Title: Os02g0753800 (Annexin), Oryza sativa

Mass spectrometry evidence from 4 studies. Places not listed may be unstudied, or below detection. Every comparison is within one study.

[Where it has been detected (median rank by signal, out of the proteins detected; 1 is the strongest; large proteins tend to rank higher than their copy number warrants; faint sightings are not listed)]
• seed [#280 of 6000 (1 study)]
• leaf [#790 of 7500 (3 studies, 780 to 970)]
• seedling [#1600 of 4200 (1 study)]

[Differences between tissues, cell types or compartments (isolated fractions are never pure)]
• Oryza sativa; seed vs leaf: 3.8x higher (n=3)